**Polar and fatty-acid metabolites in cooked grass-fed ground beef patties (Bos taurus)**

Patties of grass-fed ground beef were cooked individually, and a small core was taken from the middle of each. The cores were powdered, extracted with aqueous acetonitrile and methanol, then derivatized by methoximation and trimethylsilylation and profiled by untargeted gas chromatography–electron ionization mass spectrometry. The beef served as the animal reference in a comparison with a plant-based meat alternative matched for serving size and fat content.

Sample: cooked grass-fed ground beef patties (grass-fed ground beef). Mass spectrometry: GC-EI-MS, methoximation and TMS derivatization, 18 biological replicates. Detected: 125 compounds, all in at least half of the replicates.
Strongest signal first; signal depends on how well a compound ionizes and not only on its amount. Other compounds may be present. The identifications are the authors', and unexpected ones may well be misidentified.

Molecule,Found in
Lactic acid,18/18
Phosphoric acid,18/18
Hexose,18/18
Glycerol,18/18
myo-Inositol,18/18
Oleic acid,18/18
Glutamine,18/18
Fructose,18/18
Hypoxanthine,17/18
Ribose,18/18
Cholesterol,18/18
Alanine,18/18
Cytosine,17/18
Inosine,18/18
Creatinine,18/18
Glucose 6-phosphate,18/18
Palmitic acid,18/18
Glycine,18/18
Fructose 6-phosphate,18/18
Succinic acid,18/18
Stearic acid,18/18
Serine,18/18
Disaccharide,18/18
Lysine,18/18
Ketopentose,17/18
Valine,18/18
Threonine,18/18
Leucine or Isoleucine,18/18
Aminoadipic acid,18/18
Phenylalanine,18/18
Ornithine,18/18
Xanthine,18/18
Erythritol or Threitol,18/18
Tyrosine,18/18
Fumaric acid,18/18
Glyceric acid,18/18
Linoleic acid,18/18
Ribitol,18/18
Proline,18/18
MG 18:0,18/18
Glutamic acid,18/18
Palmitoleic acid,18/18
Glycerol 1-phosphate,18/18
Asparagine,18/18
beta-Alanine,18/18
3-Hydroxybutyric acid,18/18
Arachidonic acid,18/18
Myristic acid,18/18
Gluconic acid,18/18
Pentitol,18/18
Ethanolamine,18/18
Phosphoethanolamine,18/18
Methionine,18/18
Malic acid,18/18
Nicotinamide,18/18
MG 16:0,18/18
Leucrose,18/18
"1,2,4-Benzenetriol",18/18
Arabinose,18/18
Erythronic acid,18/18
Tryptophan,18/18
2-Hydroxyglutaric acid,18/18
Uracil,18/18
Cadaverine,13/18
Aminomalonic acid,17/18
Anserine,18/18
Histidine,18/18
4-Hydroxybutyric acid,18/18
Lauric acid,17/18
Hydroxyproline,18/18
GABA,18/18
Histamine,17/18
Heptadecanoic acid,18/18
Inositol 2-phosphate,18/18
Dehydroascorbic acid,18/18
Methylphosphate,18/18
MG 14:0,12/18
Glycolic acid,15/18
Pentadecanoic acid,18/18
Pyruvic acid,17/18
Tyramine,10/18
Putrescine,18/18
Uridine,18/18
Uric acid,18/18
3-Hydroxypyridine,18/18
Pentonic acids,18/18
N-Acetylglycine,18/18
Glycylproline,17/18
MG 18:1,18/18
DHA,18/18
2-Aminoacrylic acid,18/18
beta-Alanyllysine,18/18
Pentose phosphate,18/18
Xanthosine,18/18
Spermine,16/18
Homocysteine,18/18
N-Methylalanine,18/18
2-Hydroxybutyric acid,18/18
Methyltryptophan,13/18
Biuret,17/18
Caproic acid,18/18
Squalene,18/18
Methionine sulfoxide,18/18
6-Methyluracil,18/18
Cysteinylglycine,15/18
"2,3-Dihydroxypyridine",18/18
Malonic acid,18/18
Guanine,10/18
Pantothenic acid,18/18
Serotonin,18/18
Glutaric acid,17/18
Spermidine,13/18
Decanoic acid,18/18
Dihydrouracil,11/18
Allantoin,17/18
AMP,14/18
Pyrogallol,16/18
Behenic acid,17/18
Thymine,16/18
Cysteamine,14/18
N-Acetylneuraminic acid,14/18
Caprylic acid,9/18
4-Oxobutanoic acid,9/18
Homoserine,14/18
Glucosamine,17/18

The top of the list is what post-mortem skeletal muscle would be expected to hold: lactic acid from glycolysis after slaughter, phosphate, sugars and sugar phosphates, glycerol and myo-inositol. Hypoxanthine and inosine, the breakdown products of muscle ATP, and creatinine, which forms from creatine during cooking, also rank high. Signal in this derivatization-based method depends on each compound's response, so ranks are only a rough guide to amounts, and labels such as hexose or disaccharide cover several possible sugars.